# Cavia porcellus Uncharacterized protein (Rab13) [H0WA94]

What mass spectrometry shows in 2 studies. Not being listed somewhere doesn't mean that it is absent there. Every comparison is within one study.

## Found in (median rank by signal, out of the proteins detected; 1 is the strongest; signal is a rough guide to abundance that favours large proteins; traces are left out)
- choroid  rank 2100 of 6700 (1 study)
- sclera  rank 2800 of 6100 (1 study)
- retina  rank 3800 of 6600 (1 study)

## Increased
- left ventricle free wall of guinea pig hearts; aortic constriction plus isoproterenol heart failure vs sham control: 1.6× (n=4)